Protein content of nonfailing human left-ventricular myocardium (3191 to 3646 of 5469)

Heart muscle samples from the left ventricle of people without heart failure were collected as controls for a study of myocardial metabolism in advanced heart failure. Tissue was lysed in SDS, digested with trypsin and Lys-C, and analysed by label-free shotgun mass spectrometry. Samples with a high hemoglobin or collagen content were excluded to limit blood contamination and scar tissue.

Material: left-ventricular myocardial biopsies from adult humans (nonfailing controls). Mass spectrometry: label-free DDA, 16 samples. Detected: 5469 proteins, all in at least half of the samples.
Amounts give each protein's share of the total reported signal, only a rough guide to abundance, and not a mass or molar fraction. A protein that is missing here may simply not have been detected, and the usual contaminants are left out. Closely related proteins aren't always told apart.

3191. ARF6 [P62330]	4.4 ppm
3192. SORT1 [Q99523]	4.4 ppm
3193. FANCG [O15287]	4.4 ppm, seen in 8 of 16
3194. RB1CC1 [Q8TDY2]	4.4 ppm
3195. OPTN [Q96CV9]	4.4 ppm
3196. SIK3 [Q9Y2K2]	4.4 ppm
3197. MIA2 [Q96PC5]	4.4 ppm
3198. PSIP1 [O75475]	4.4 ppm
3199. PPP6C [O00743]	4.4 ppm
3200. CLCC1 [Q96S66]	4.3 ppm, seen in 15 of 16
3201. PLD3 [Q8IV08]	4.3 ppm
3202. CRP [P02741]	4.3 ppm, seen in 14 of 16
3203. SCPEP1 [Q9HB40]	4.3 ppm, seen in 15 of 16
3204. POF1B [Q8WVV4]	4.3 ppm, seen in 11 of 16
3205. DPY19L1 [Q2PZI1]	4.3 ppm
3206. STARD9 [Q9P2P6]	4.3 ppm, seen in 15 of 16
3207. RSBN1L [Q6PCB5]	4.3 ppm, seen in 15 of 16
3208. S100B [P04271]	4.3 ppm, seen in 15 of 16
3209. PURB [Q96QR8]	4.3 ppm
3210. WDR35 [Q9P2L0]	4.3 ppm
3211. NEURL4 [Q96JN8]	4.3 ppm, seen in 14 of 16
3212. IGKV2-24/IGKV2D-24 [A0A0C4DH68]	4.3 ppm, seen in 13 of 16
3213. COMMD1 [Q8N668]	4.3 ppm, seen in 14 of 16
3214. GPC4 [O75487]	4.3 ppm, seen in 12 of 16
3215. CYP2J2 [P51589]	4.3 ppm
3216. LYPLA2 [O95372]	4.3 ppm
3217. TEX264 [Q9Y6I9]	4.3 ppm, seen in 14 of 16
3218. SF3B6 [Q9Y3B4]	4.3 ppm
3219. PTMS [P20962]	4.3 ppm
3220. SCYL2 [Q6P3W7]	4.3 ppm
3221. VPS51 [Q9UID3]	4.3 ppm
3222. SERPINA7 [P05543]	4.3 ppm
3223. PTRH1 [Q86Y79]	4.3 ppm, seen in 14 of 16
3224. SFRP1 [Q8N474]	4.3 ppm
3225. QTRT1 [Q9BXR0]	4.3 ppm, seen in 14 of 16
3226. PKLR [P30613]	4.2 ppm
3227. MTPN [P58546]	4.2 ppm, seen in 14 of 16
3228. USP13 [Q92995]	4.2 ppm
3229. MXRA7 [P84157]	4.2 ppm
3230. SUGP2 [Q8IX01]	4.2 ppm, seen in 15 of 16
3231. AKT2 [P31751]	4.2 ppm
3232. CNPY2 [F8VXJ7]	4.2 ppm, seen in 15 of 16
3233. ARIH1 [Q9Y4X5]	4.2 ppm
3234. AKT1 [P31749]	4.2 ppm
3235. CD81 [P60033]	4.2 ppm
3236. SNX20 [Q7Z614]	4.2 ppm, seen in 15 of 16
3237. SLC9A6 [A0A0D9SGH0]	4.2 ppm, seen in 15 of 16
3238. LRRC14 [Q15048]	4.2 ppm
3239. PROCR [Q9UNN8]	4.2 ppm
3240. BCCIP [Q9P287]	4.2 ppm
3241. PYCARD [Q9ULZ3]	4.2 ppm
3242. KIFBP [Q96EK5]	4.2 ppm, seen in 15 of 16
3243. SUPT16H [Q9Y5B9]	4.2 ppm
3244. FYTTD1 [Q96QD9]	4.2 ppm, seen in 14 of 16
3245. MTREX [P42285]	4.2 ppm
3246. PTPN9 [P43378]	4.2 ppm
3247. MYO1E [Q12965]	4.1 ppm
3248. SYNE3 [Q6ZMZ3]	4.1 ppm
3249. COLGALT1 [Q8NBJ5]	4.1 ppm
3250. LSM1 [O15116]	4.1 ppm, seen in 15 of 16
3251. LYRM1 [O43325]	4.1 ppm
3252. RAB38 [P57729]	4.1 ppm, seen in 9 of 16
3253. MYH16 [Q9H6N6]	4.1 ppm, seen in 13 of 16
3254. KIF13A [Q9H1H9]	4.1 ppm
3255. DNM3 [Q9UQ16]	4.1 ppm
3256. COA1 [Q9GZY4]	4.1 ppm
3257. EMC8 [O43402]	4.1 ppm
3258. AKR1C3 [P42330]	4.1 ppm
3259. ITGB2 [P05107]	4.1 ppm, seen in 15 of 16
3260. ITCH [Q96J02]	4.1 ppm
3261. TRAPPC5 [Q8IUR0]	4.1 ppm, seen in 14 of 16
3262. FAM89B [Q8N5H3]	4.1 ppm, seen in 13 of 16
3263. GGCT [O75223]	4.1 ppm
3264. RHEB [Q15382]	4.1 ppm
3265. STAMBP [O95630]	4.1 ppm
3266. GALK1 [P51570]	4.1 ppm
3267. MTIF3 [Q9H2K0]	4.1 ppm
3268. CAD [P27708]	4.1 ppm
3269. PPIH [O43447]	4.1 ppm
3270. ANPEP [P15144]	4 ppm
3271. GUCY1A1 [Q02108]	4 ppm
3272. PKN2 [Q16513]	4 ppm, seen in 15 of 16
3273. NUDT5 [Q9UKK9]	4 ppm
3274. SNAP29 [O95721]	4 ppm
3275. ISCA2 [Q86U28]	4 ppm
3276. TBCD [Q9BTW9]	4 ppm
3277. CFHR5 [Q9BXR6]	4 ppm, seen in 14 of 16
3278. FBXO40 [Q9UH90]	4 ppm, seen in 14 of 16
3279. ERGIC2 [Q96RQ1]	4 ppm
3280. ARMCX3 [Q9UH62]	4 ppm
3281. POLR2C [P19387]	4 ppm
3282. MRPS11 [P82912]	4 ppm, seen in 13 of 16
3283. STAU2 [Q9NUL3]	4 ppm
3284. GAPVD1 [Q14C86]	4 ppm
3285. GRIA2 [P42262]	4 ppm, seen in 15 of 16
3286. ZFYVE21 [Q9BQ24]	4 ppm
3287. CD9 [P21926]	4 ppm, seen in 14 of 16
3288. MRTFB [Q9ULH7]	4 ppm, seen in 15 of 16
3289. PTRH2 [Q9Y3E5]	4 ppm
3290. ALDH16A1 [Q8IZ83]	4 ppm
3291. GIGYF1 [O75420]	4 ppm
3292. CTSL [P07711]	4 ppm, seen in 15 of 16
3293. COBLL1 [Q53SF7]	4 ppm, seen in 15 of 16
3294. TMEM38B [Q9NVV0]	4 ppm
3295. NOLC1 [Q14978]	4 ppm
3296. TBCE [Q15813]	4 ppm
3297. SRP68 [Q9UHB9]	4 ppm
3298. ADAR [P55265]	3.9 ppm, seen in 15 of 16
3299. ERC2 [O15083]	3.9 ppm, seen in 14 of 16
3300. TAF15 [Q92804]	3.9 ppm
3301. ZNRF2 [Q8NHG8]	3.9 ppm, seen in 9 of 16
3302. RALGAPB [Q86X10]	3.9 ppm
3303. MYH4 [Q9Y623]	3.9 ppm, seen in 14 of 16
3304. RAB4B [P61018]	3.9 ppm
3305. SCO2 [O43819]	3.9 ppm
3306. MAPRE3 [Q9UPY8]	3.9 ppm
3307. C1R [P00736]	3.9 ppm
3308. PHYHD1 [Q5SRE7]	3.9 ppm, seen in 14 of 16
3309. ATRX [P46100]	3.9 ppm, seen in 11 of 16
3310. CCDC93 [Q567U6]	3.9 ppm
3311. RELCH [A0A2R8Y566]	3.9 ppm
3312. VPS39 [Q96JC1]	3.9 ppm
3313. NASP [P49321]	3.9 ppm
3314. PPP1R2/PPP1R2B [P41236]	3.9 ppm
3315. CAMK2G [Q5SWX3]	3.9 ppm
3316. DHRS1 [Q96LJ7]	3.9 ppm, seen in 14 of 16
3317. POGLUT3 [Q7Z4H8]	3.9 ppm
3318. PARD3B [Q8TEW8]	3.9 ppm
3319. PON1 [P27169]	3.9 ppm, seen in 12 of 16
3320. KIF27 [Q86VH2]	3.9 ppm, seen in 13 of 16
3321. TRAPPC2B/TRAPPC2 [P0DI82]	3.9 ppm
3322. KLKB1 [P03952]	3.9 ppm, seen in 15 of 16
3323. HDAC1 [Q13547]	3.9 ppm, seen in 15 of 16
3324. CD163 [Q86VB7]	3.9 ppm, seen in 15 of 16
3325. NUP188 [Q5SRE5]	3.9 ppm
3326. EPN3 [Q9H201]	3.9 ppm
3327. UVRAG [Q9P2Y5]	3.9 ppm, seen in 14 of 16
3328. COMT [P21964]	3.8 ppm
3329. WDR44 [Q5JSH3]	3.8 ppm, seen in 15 of 16
3330. MARK2 [E9PC69]	3.8 ppm
3331. FAM114A1 [Q8IWE2]	3.8 ppm
3332. ICA1L [Q8NDH6]	3.8 ppm, seen in 11 of 16
3333. LAMTOR5 [O43504]	3.8 ppm
3334. FYCO1 [Q9BQS8]	3.8 ppm, seen in 15 of 16
3335. LZIC [Q8WZA0]	3.8 ppm
3336. FBL [P22087]	3.8 ppm
3337. HM13 [Q8TCT9]	3.8 ppm
3338. DMTN [Q08495]	3.8 ppm
3339. TSC22D4 [Q9Y3Q8]	3.8 ppm
3340. ACACA [Q13085]	3.8 ppm
3341. CAB39L [Q9H9S4]	3.8 ppm
3342. ASB14 [A6NK59]	3.8 ppm, seen in 13 of 16
3343. PARP9 [Q8IXQ6]	3.8 ppm
3344. RBP4 [P02753]	3.8 ppm
3345. DHRS11 [Q6UWP2]	3.8 ppm
3346. PCK2 [Q16822]	3.8 ppm
3347. OAS3 [Q9Y6K5]	3.8 ppm
3348. NCK2 [O43639]	3.8 ppm
3349. CCDC124 [Q96CT7]	3.8 ppm
3350. EBP [A0A494C0F3]	3.8 ppm, seen in 12 of 16
3351. WDR37 [Q9Y2I8]	3.8 ppm
3352. POFUT2 [Q9Y2G5]	3.8 ppm
3353. MRPL33 [O75394]	3.8 ppm
3354. COMMD10 [Q9Y6G5]	3.8 ppm
3355. CHORDC1 [Q9UHD1]	3.8 ppm
3356. SNTB1 [Q13884]	3.8 ppm
3357. CPSF6 [Q16630]	3.8 ppm
3358. ZYG11B [Q9C0D3]	3.8 ppm
3359. AKT1S1 [Q96B36]	3.7 ppm, seen in 14 of 16
3360. DUSP14 [O95147]	3.7 ppm, seen in 13 of 16
3361. COMMD3-BMI1 [R4GMX3]	3.7 ppm
3362. TRAPPC4 [Q9Y296]	3.7 ppm
3363. CEP170 [Q5SW79]	3.7 ppm, seen in 15 of 16
3364. ABI1 [Q8IZP0]	3.7 ppm
3365. NOP56 [O00567]	3.7 ppm
3366. TRIM32 [Q13049]	3.7 ppm
3367. DYM [Q7RTS9]	3.7 ppm
3368. FASTKD2 [Q9NYY8]	3.7 ppm
3369. RRS1 [Q15050]	3.7 ppm, seen in 14 of 16
3370. DNM1 [Q05193]	3.7 ppm, seen in 14 of 16
3371. RPL30 [P62888]	3.7 ppm, seen in 14 of 16
3372. KIF11 [P52732]	3.7 ppm, seen in 13 of 16
3373. C2 [P06681]	3.7 ppm
3374. FRMD5 [A0A1B0GV18]	3.7 ppm, seen in 15 of 16
3375. RMND1 [Q9NWS8]	3.7 ppm
3376. OAT [P04181]	3.7 ppm, seen in 15 of 16
3377. PHLDB1 [Q86UU1]	3.7 ppm
3378. CNN2 [Q99439]	3.7 ppm, seen in 14 of 16
3379. PLCB2 [Q00722]	3.7 ppm, seen in 13 of 16
3380. PLCB4 [Q15147]	3.7 ppm
3381. TPCN1 [Q9ULQ1]	3.7 ppm
3382. SH3GLB2 [Q9NR46]	3.7 ppm
3383. XPO4 [Q9C0E2]	3.6 ppm
3384. SYNJ1 [O43426]	3.6 ppm
3385. TAOK1 [Q7L7X3]	3.6 ppm
3386. PPIP5K1 [Q6PFW1]	3.6 ppm, seen in 15 of 16
3387. LY6G6F [Q5SQ64]	3.6 ppm, seen in 12 of 16
3388. EMC7 [Q9NPA0]	3.6 ppm, seen in 15 of 16
3389. RRAGD [Q9NQL2]	3.6 ppm
3390. DNMT3A [Q9Y6K1]	3.6 ppm, seen in 13 of 16
3391. TRPT1 [Q86TN4]	3.6 ppm
3392. RNMT [O43148]	3.6 ppm
3393. ANKRD18A [Q8IVF6]	3.6 ppm, seen in 14 of 16
3394. GIT1 [Q9Y2X7]	3.6 ppm
3395. LSM8 [O95777]	3.6 ppm
3396. ITSN1 [Q15811]	3.6 ppm
3397. C11orf68 [Q9H3H3]	3.6 ppm
3398. SHTN1 [A0MZ66]	3.6 ppm, seen in 15 of 16
3399. PPP1R3G [B7ZBB8]	3.6 ppm
3400. HBS1L [Q9Y450]	3.6 ppm, seen in 15 of 16
3401. PPP2R5B [Q15173]	3.6 ppm, seen in 13 of 16
3402. RAD21 [O60216]	3.6 ppm
3403. ATG9A [Q7Z3C6]	3.6 ppm
3404. ODF2 [Q5BJF6]	3.6 ppm, seen in 13 of 16
3405. PYGL [P06737]	3.6 ppm
3406. PKN1 [Q16512]	3.5 ppm
3407. ACOT7 [O00154]	3.5 ppm, seen in 12 of 16
3408. DENND4C [Q5VZ89]	3.5 ppm
3409. FASTKD1 [Q53R41]	3.5 ppm, seen in 15 of 16
3410. ALG11 [Q2TAA5]	3.5 ppm
3411. MANF [P55145]	3.5 ppm
3412. GLRX2 [Q9NS18]	3.5 ppm
3413. MAGT1 [Q9H0U3]	3.5 ppm
3414. APOC3 [P02656]	3.5 ppm, seen in 15 of 16
3415. RAPGEF2 [A0A2R8YGD3]	3.5 ppm, seen in 15 of 16
3416. TMEM177 [Q53S58]	3.5 ppm
3417. RBKS [Q9H477]	3.5 ppm
3418. CELF2 [O95319]	3.5 ppm, seen in 15 of 16
3419. GFER [P55789]	3.5 ppm
3420. GRK2 [P25098]	3.5 ppm
3421. CHMP3 [Q9Y3E7]	3.5 ppm, seen in 13 of 16
3422. SCRN3 [Q0VDG4]	3.5 ppm
3423. THY1 [P04216]	3.5 ppm, seen in 14 of 16
3424. ATRN [O75882]	3.5 ppm, seen in 15 of 16
3425. TMEM167A [Q8TBQ9]	3.5 ppm
3426. TRAPPC9 [Q96Q05]	3.5 ppm
3427. PDCD10 [Q9BUL8]	3.5 ppm
3428. TNIP1 [Q15025]	3.5 ppm, seen in 15 of 16
3429. RUFY3 [Q7L099]	3.5 ppm, seen in 13 of 16
3430. SRSF2 [Q01130]	3.5 ppm
3431. NELFCD [Q8IXH7]	3.5 ppm
3432. OSBPL11 [Q9BXB4]	3.5 ppm
3433. SCGN [O76038]	3.5 ppm, seen in 14 of 16
3434. BNIP2 [Q12982]	3.5 ppm
3435. MBNL1 [Q9NR56]	3.5 ppm, seen in 15 of 16
3436. MCRS1 [Q96EZ8]	3.4 ppm, seen in 14 of 16
3437. RP2 [O75695]	3.4 ppm
3438. ITGAM [P11215]	3.4 ppm, seen in 15 of 16
3439. REEP6 [Q96HR9]	3.4 ppm, seen in 15 of 16
3440. AKR1C1 [Q04828]	3.4 ppm, seen in 15 of 16
3441. HMGA1 [P17096]	3.4 ppm, seen in 15 of 16
3442. AHSG [P02765]	3.4 ppm
3443. RBM39 [Q14498]	3.4 ppm
3444. TNS3 [Q68CZ2]	3.4 ppm
3445. DUSP23 [Q9BVJ7]	3.4 ppm
3446. SAA4 [P35542]	3.4 ppm
3447. GLYR1 [Q49A26]	3.4 ppm, seen in 15 of 16
3448. NAA10 [P41227]	3.4 ppm
3449. LMF2 [Q9BU23]	3.4 ppm
3450. CDC42BPB [Q9Y5S2]	3.4 ppm
3451. USE1 [Q9NZ43]	3.4 ppm
3452. TOMM20 [Q15388]	3.4 ppm, seen in 14 of 16
3453. DOCK5 [Q9H7D0]	3.4 ppm
3454. MLXIPL [Q9NP71]	3.4 ppm, seen in 13 of 16
3455. NUDT4 [Q9NZJ9]	3.4 ppm
3456. ARL1 [P40616]	3.4 ppm
3457. ACIN1 [Q9UKV3]	3.4 ppm, seen in 14 of 16
3458. OSBPL2 [Q9H1P3]	3.4 ppm
3459. SEPTIN6 [Q14141]	3.4 ppm
3460. SLC35A4 [L0R6Q1]	3.4 ppm
3461. MRPL2 [Q5T653]	3.4 ppm, seen in 14 of 16
3462. GALNT2 [Q10471]	3.4 ppm, seen in 14 of 16
3463. ATG5 [Q9H1Y0]	3.4 ppm, seen in 13 of 16
3464. FBXO7 [Q9Y3I1]	3.4 ppm
3465. MIEF2 [Q96C03]	3.4 ppm, seen in 14 of 16
3466. MRPS24 [Q96EL2]	3.4 ppm, seen in 15 of 16
3467. LANCL2 [Q9NS86]	3.3 ppm, seen in 15 of 16
3468. THYN1 [Q9P016]	3.3 ppm, seen in 12 of 16
3469. ZFYVE1 [Q9HBF4]	3.3 ppm
3470. SYN1 [P17600]	3.3 ppm, seen in 14 of 16
3471. IGHV3-74/IGHV3-66/IGHV3-30-3/… [A0A0B4J1X5]	3.3 ppm, seen in 15 of 16
3472. SHOC2 [Q9UQ13]	3.3 ppm
3473. BMS1 [Q14692]	3.3 ppm, seen in 12 of 16
3474. RCC1 [P18754]	3.3 ppm
3475. PALM [O75781]	3.3 ppm
3476. NRIP1 [P48552]	3.3 ppm
3477. GNAQ [P50148]	3.3 ppm
3478. PDIA5 [Q14554]	3.3 ppm, seen in 15 of 16
3479. MTTP [P55157]	3.3 ppm, seen in 14 of 16
3480. COMMD2 [Q86X83]	3.3 ppm, seen in 13 of 16
3481. MTMR14 [Q8NCE2]	3.3 ppm, seen in 15 of 16
3482. ACOT8 [O14734]	3.3 ppm, seen in 15 of 16
3483. WDR82 [Q6UXN9]	3.3 ppm
3484. NCK1 [P16333]	3.3 ppm, seen in 14 of 16
3485. GATB [O75879]	3.3 ppm
3486. ABRAXAS2 [Q15018]	3.3 ppm
3487. XRN2 [Q9H0D6]	3.3 ppm, seen in 15 of 16
3488. VSNL1 [P62760]	3.3 ppm, seen in 15 of 16
3489. ZFYVE26 [Q68DK2]	3.3 ppm, seen in 13 of 16
3490. NUP62 [P37198]	3.3 ppm
3491. GPAM [Q9HCL2]	3.3 ppm
3492. RIMOC1 [A6NDU8]	3.3 ppm
3493. EDF1 [O60869]	3.3 ppm, seen in 14 of 16
3494. HDAC2 [Q92769]	3.3 ppm
3495. VPS33A [Q96AX1]	3.3 ppm
3496. CARD19 [Q96LW7]	3.3 ppm, seen in 15 of 16
3497. LPIN3 [Q9BQK8]	3.3 ppm
3498. PZP [P20742]	3.3 ppm, seen in 15 of 16
3499. NRIP2 [Q9BQI9]	3.3 ppm, seen in 15 of 16
3500. POP4 [O95707]	3.3 ppm, seen in 12 of 16
3501. DPM1 [O60762]	3.2 ppm, seen in 15 of 16
3502. PRPF19 [Q9UMS4]	3.2 ppm
3503. SDHAF4 [Q5VUM1]	3.2 ppm
3504. ACBD6 [Q9BR61]	3.2 ppm, seen in 11 of 16
3505. ARF5 [P84085]	3.2 ppm
3506. HSD17B11 [Q8NBQ5]	3.2 ppm
3507. ADSS2 [P30520]	3.2 ppm, seen in 12 of 16
3508. RNF213 [Q63HN8]	3.2 ppm
3509. PITPNB [P48739]	3.2 ppm
3510. CDC34 [P49427]	3.2 ppm
3511. RBP1 [P09455]	3.2 ppm
3512. VPS52 [Q8N1B4]	3.2 ppm
3513. LHPP [Q9H008]	3.2 ppm
3514. C1S [P09871]	3.2 ppm
3515. AQP1 [P29972]	3.2 ppm, seen in 10 of 16
3516. SNX6 [Q9UNH7]	3.2 ppm
3517. RHOQ [P17081]	3.2 ppm
3518. SAE1 [Q9UBE0]	3.2 ppm, seen in 15 of 16
3519. IGKV2-28/IGKV2D-28 [A0A075B6P5]	3.2 ppm, seen in 12 of 16
3520. RCSD1 [Q6JBY9]	3.2 ppm, seen in 14 of 16
3521. BAX [Q07812]	3.2 ppm
3522. SNX8 [Q9Y5X2]	3.2 ppm, seen in 13 of 16
3523. ZZEF1 [O43149]	3.2 ppm, seen in 15 of 16
3524. PATL1 [Q86TB9]	3.1 ppm
3525. NCAM2 [O15394]	3.1 ppm
3526. GAS6 [Q14393]	3.1 ppm, seen in 15 of 16
3527. HGFAC [Q04756]	3.1 ppm
3528. KPNA6 [O60684]	3.1 ppm, seen in 14 of 16
3529. DIP2A [Q14689]	3.1 ppm
3530. VPS50 [Q96JG6]	3.1 ppm, seen in 12 of 16
3531. FAM3C [Q92520]	3.1 ppm, seen in 15 of 16
3532. PPP2R5C [Q13362]	3.1 ppm
3533. COPS7B [Q9H9Q2]	3.1 ppm
3534. TRIM63 [Q969Q1]	3.1 ppm
3535. ANKRD24 [Q8TF21]	3.1 ppm, seen in 12 of 16
3536. PIGO [Q8TEQ8]	3.1 ppm
3537. ZSWIM8 [A7E2V4]	3.1 ppm, seen in 12 of 16
3538. CTSA [P10619]	3.1 ppm, seen in 15 of 16
3539. ARHGEF17 [Q96PE2]	3.1 ppm
3540. NAGA [P17050]	3.1 ppm, seen in 14 of 16
3541. GM2A [P17900]	3.1 ppm
3542. CYB5R4 [Q7L1T6]	3.1 ppm, seen in 12 of 16
3543. TSTD1 [Q8NFU3]	3.1 ppm, seen in 14 of 16
3544. ULK3 [Q6PHR2]	3.1 ppm
3545. YIF1B [Q5BJH7]	3.1 ppm, seen in 15 of 16
3546. MPP1 [Q00013]	3.1 ppm, seen in 15 of 16
3547. CMPK2 [Q5EBM0]	3.1 ppm, seen in 15 of 16
3548. FPGT [O14772]	3.1 ppm
3549. AKAP6 [Q13023]	3.1 ppm, seen in 14 of 16
3550. PRPF31 [Q8WWY3]	3.1 ppm
3551. RPS10 [P46783]	3.1 ppm, seen in 13 of 16
3552. DDX46 [Q7L014]	3.1 ppm
3553. CCNY [Q8ND76]	3.1 ppm, seen in 15 of 16
3554. IFITM3 [Q01628]	3.1 ppm, seen in 15 of 16
3555. ARHGAP35 [Q9NRY4]	3.1 ppm
3556. CHN1 [P15882]	3.1 ppm
3557. OSBPL9 [Q96SU4]	3 ppm
3558. LDAF1 [Q96B96]	3 ppm, seen in 14 of 16
3559. BST1 [Q10588]	3 ppm, seen in 14 of 16
3560. NCF4 [Q15080]	3 ppm
3561. H0YL77 Uncharacterized protein	3 ppm
3562. PLEKHA7 [Q6IQ23]	3 ppm, seen in 13 of 16
3563. DNPH1 [O43598]	3 ppm, seen in 15 of 16
3564. GUSB [P08236]	3 ppm
3565. SETD3 [Q86TU7]	3 ppm
3566. SMC3 [Q9UQE7]	3 ppm
3567. POLR2B [P30876]	3 ppm
3568. UQCC3 [Q6UW78]	3 ppm
3569. GNAI1 [P63096]	3 ppm
3570. OLFML1 [Q6UWY5]	3 ppm, seen in 15 of 16
3571. CORO1A [P31146]	3 ppm
3572. CCDC127 [Q96BQ5]	3 ppm
3573. EPS8 [Q12929]	3 ppm, seen in 15 of 16
3574. PYCR2 [Q96C36]	3 ppm
3575. NEB [P20929]	3 ppm
3576. GKAP1 [Q5VSY0]	3 ppm, seen in 13 of 16
3577. HIP1 [O00291]	3 ppm
3578. PTPN1 [P18031]	3 ppm
3579. CARM1 [Q86X55]	3 ppm, seen in 15 of 16
3580. MTRES1 [Q9P0P8]	3 ppm, seen in 15 of 16
3581. RPL29 [P47914]	3 ppm
3582. RAB13 [P51153]	3 ppm, seen in 15 of 16
3583. FAF2 [Q96CS3]	3 ppm
3584. PRAF2 [O60831]	3 ppm, seen in 14 of 16
3585. SMARCC2 [F8VXC8]	3 ppm, seen in 14 of 16
3586. APOC1 [P02654]	3 ppm, seen in 15 of 16
3587. LSM14B [Q9BX40]	3 ppm, seen in 13 of 16
3588. FRMD3 [A2A2Y4]	3 ppm, seen in 14 of 16
3589. GLB1 [P16278]	2.9 ppm, seen in 14 of 16
3590. GIPC1 [O14908]	2.9 ppm
3591. ANKLE2 [Q86XL3]	2.9 ppm, seen in 11 of 16
3592. TMEM214 [Q6NUQ4]	2.9 ppm, seen in 14 of 16
3593. DENND10/DENND10P1 [Q8TCE6]	2.9 ppm
3594. LRSAM1 [Q6UWE0]	2.9 ppm
3595. TOM1L1 [O75674]	2.9 ppm, seen in 11 of 16
3596. PRKD2 [Q9BZL6]	2.9 ppm, seen in 14 of 16
3597. UQCRFS1P1 [P0C7P4]	2.9 ppm
3598. PBDC1 [Q9BVG4]	2.9 ppm, seen in 15 of 16
3599. MIGA2 [Q7L4E1]	2.9 ppm, seen in 15 of 16
3600. PLBD1 [Q6P4A8]	2.9 ppm
3601. RAB11FIP5 [Q9BXF6]	2.9 ppm, seen in 15 of 16
3602. TES [Q9UGI8]	2.9 ppm
3603. MASP1 [P48740]	2.9 ppm
3604. CPNE5 [Q9HCH3]	2.9 ppm, seen in 15 of 16
3605. PIN4 [Q9Y237]	2.9 ppm
3606. APOL1 [O14791]	2.9 ppm, seen in 15 of 16
3607. KCTD18 [Q6PI47]	2.9 ppm, seen in 12 of 16
3608. RRP12 [Q5JTH9]	2.9 ppm
3609. SMS [P52788]	2.9 ppm, seen in 14 of 16
3610. DNAJC7 [Q99615]	2.9 ppm
3611. USP31 [Q70CQ4]	2.9 ppm, seen in 13 of 16
3612. ORMDL1 [Q9P0S3]	2.9 ppm
3613. PARP12 [Q9H0J9]	2.9 ppm, seen in 15 of 16
3614. INSR [P06213]	2.9 ppm
3615. BZW1 [Q7L1Q6]	2.9 ppm, seen in 11 of 16
3616. KRT18 [P05783]	2.9 ppm, seen in 15 of 16
3617. SELENOP [P49908]	2.9 ppm, seen in 15 of 16
3618. LGALS12 [Q96DT0]	2.9 ppm, seen in 15 of 16
3619. NEGR1 [Q7Z3B1]	2.9 ppm, seen in 14 of 16
3620. WASL [O00401]	2.8 ppm
3621. COL5A1 [P20908]	2.8 ppm
3622. PDPK1/PDPK2P [O15530]	2.8 ppm, seen in 14 of 16
3623. ANO1 [Q5XXA6]	2.8 ppm, seen in 10 of 16
3624. COA4 [Q9NYJ1]	2.8 ppm, seen in 10 of 16
3625. APP [P05067]	2.8 ppm, seen in 15 of 16
3626. HDGFL2 [Q7Z4V5]	2.8 ppm, seen in 15 of 16
3627. USP2 [O75604]	2.8 ppm
3628. RAF1 [P04049]	2.8 ppm
3629. TMED4 [Q7Z7H5]	2.8 ppm, seen in 15 of 16
3630. WDR13 [Q9H1Z4]	2.8 ppm, seen in 15 of 16
3631. PPM1B [O75688]	2.8 ppm
3632. SCLY [Q96I15]	2.8 ppm, seen in 15 of 16
3633. DNAAF5 [Q86Y56]	2.8 ppm
3634. PDS5A [Q29RF7]	2.8 ppm
3635. STRIP2 [Q9ULQ0]	2.8 ppm
3636. THOC2 [Q8NI27]	2.8 ppm, seen in 15 of 16
3637. SLC25A32 [Q9H2D1]	2.8 ppm, seen in 15 of 16
3638. ZBED5 [Q49AG3]	2.8 ppm, seen in 8 of 16
3639. MT-CO3 [P00414]	2.8 ppm, seen in 14 of 16
3640. CNPY3 [Q9BT09]	2.8 ppm, seen in 14 of 16
3641. HAAO [P46952]	2.8 ppm, seen in 14 of 16
3642. UNG [P13051]	2.8 ppm
3643. LARGE1 [O95461]	2.8 ppm, seen in 14 of 16
3644. TM9SF4 [Q92544]	2.8 ppm
3645. RPTOR [Q8N122]	2.8 ppm
3646. EIF4E3 [Q8N5X7]	2.8 ppm